== Caspase-7 (CASP7), Gallus gallus ==

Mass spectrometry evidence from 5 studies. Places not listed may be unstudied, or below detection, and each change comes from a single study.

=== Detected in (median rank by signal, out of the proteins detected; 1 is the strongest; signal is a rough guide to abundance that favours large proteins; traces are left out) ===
- liver | #1500 of 5300 (1 study)
- bursa of Fabricius (Gallus gallus with Reticuloendotheliosis virus) | #2400 of 5600 (1 study)
- midbrain | #2700 of 5800 (1 study)

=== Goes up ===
- chicken type I interferon (6 h) vs mock, in SILAC-labelled chicken DF-1 fibroblast cells: 2x (n=2)

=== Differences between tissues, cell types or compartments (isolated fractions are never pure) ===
- migrasomes (collagen) vs cell body, in Gallus gallus embryo cells: 1.4x lower (n=3)
- migrasomes (trypsin) vs cell body, in Gallus gallus embryo cells: 1.5x lower (n=2)